**Homo sapiens SLC5A8 – Sodium-coupled monocarboxylate transporter 1**

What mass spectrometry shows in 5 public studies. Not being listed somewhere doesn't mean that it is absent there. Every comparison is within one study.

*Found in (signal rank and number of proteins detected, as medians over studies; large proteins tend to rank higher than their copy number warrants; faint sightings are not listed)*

- sputum: #1300 of 2600 (1 study)
- COR-L24 cells: #4500 of 8500 (1 study)
- kidney tubulointerstitium: #4500 of 6800 (1 study)

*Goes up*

- term vs second trimester gestation — extracellular vesicles isolated from human amniotic fluid — 3.6-fold (n=6)

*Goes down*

- long-term estrogen-deprived (LTED) vs parental, both serum-starved and unstimulated — human MCF7 breast cancer cells — quantified only in parental 0 min (n=3)